**Glycine max LOC100777558 PKS_ER domain-containing protein**

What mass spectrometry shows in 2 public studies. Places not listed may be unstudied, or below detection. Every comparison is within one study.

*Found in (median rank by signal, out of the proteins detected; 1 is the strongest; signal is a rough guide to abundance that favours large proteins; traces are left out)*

• root: no. 640 of 5500 (1 study)
• radicle: no. 940 of 3100 (1 study)

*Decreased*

• 50 mM CaCl2 vs water, in radicles of germinating soybean seeds: 1.9-fold (n=3)
• flooding (2 days) vs non-flooded, in mutant line, in roots including hypocotyl of 4-day-old soybean seedlings, flooding-tolerant mutant line: 1.7-fold (n=3)